Cuticular protein 49Ae (Cpr49Ae), Drosophila melanogaster [Q95RB2]

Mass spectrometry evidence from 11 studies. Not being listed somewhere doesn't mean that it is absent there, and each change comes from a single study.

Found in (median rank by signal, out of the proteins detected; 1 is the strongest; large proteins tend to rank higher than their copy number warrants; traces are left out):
female reproductive tract | #15 of 1700 (1 study)
head | #55 of 5300 (3 studies, 37 to 280)
whole body | #86 of 3100 (3 studies, 67 to 160)
male accessory gland | #700 of 1500 (1 study)
flight muscle | #870 of 2200 (1 study)
testis | #3500 of 5700 (1 study)

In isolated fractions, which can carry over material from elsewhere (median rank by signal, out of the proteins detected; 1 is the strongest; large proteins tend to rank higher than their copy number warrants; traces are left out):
brain, mitochondria | #600 of 2000 (1 study)

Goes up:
whole third instar Drosophila melanogaster larvae; POLγ exonuclease-deficient mtDNA mutator vs tamas wild-type control: 2.8x (n=4)

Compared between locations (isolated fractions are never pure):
Drosophila melanogaster; jump muscle vs flight muscle: 2.3x higher (n=2)